## Polar metabolites in colon tissue of wild-type C57BL/6 mice (HILIC positive mode)

Pieces of colon from untreated wild-type C57BL/6 mice were flash frozen, extracted in aqueous methanol and measured with a targeted panel of polar metabolites by HILIC triple-quadrupole mass spectrometry in positive ion mode. These animals were the naive controls in a study of aconitate decarboxylase 1 (ACOD1, also called IRG1), the enzyme that makes itaconate in activated immune cells.

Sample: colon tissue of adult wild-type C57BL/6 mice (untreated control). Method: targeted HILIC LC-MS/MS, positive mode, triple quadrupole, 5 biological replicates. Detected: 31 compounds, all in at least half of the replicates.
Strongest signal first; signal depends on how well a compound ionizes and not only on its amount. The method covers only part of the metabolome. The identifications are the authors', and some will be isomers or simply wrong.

  Choline
  Taurine
  Valine
  Hypoxanthine
  Leucine or Isoleucine
  Proline
  Creatinine
  Phenylalanine
  Glutamic acid
  Arginine
  Trimethylamine N-oxide
  Tyrosine
  Glutamine
  Lysine
  Carnitine
  Methionine
  Histidine
  Cytidine
  Tryptophan
  Asparagine
  Acetylcholine
  Inosine
  GABA
  Ornithine
  Serine
  Citrulline
  CMP
  AMP
  Adenine
  Guanosine
  Aminoadipic acid

Choline and taurine lead the list, followed by branched-chain and other amino acids, which fits a mucosal tissue with high membrane turnover and a large free amino acid pool. Trimethylamine N-oxide is at least partly of dietary and gut microbial origin rather than host tissue metabolism. Peak areas of different compounds reflect ionization efficiency as well as amount, so the ordering is only approximate.